# PME46 (Probable pectinesterase/pectinesterase inhibitor 46), Arabidopsis thaliana

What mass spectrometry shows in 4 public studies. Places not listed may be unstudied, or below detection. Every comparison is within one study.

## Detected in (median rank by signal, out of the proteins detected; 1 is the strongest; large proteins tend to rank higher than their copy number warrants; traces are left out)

- leaf: rank 1600 of 3100 (1 study)
- root: rank 2200 of 5700 (2 studies, 1500 to 2900)

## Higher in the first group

- nitrogen starvation vs control with nitrogen, in atg5 knockout — Arabidopsis thaliana plants — 1.6× (n=4)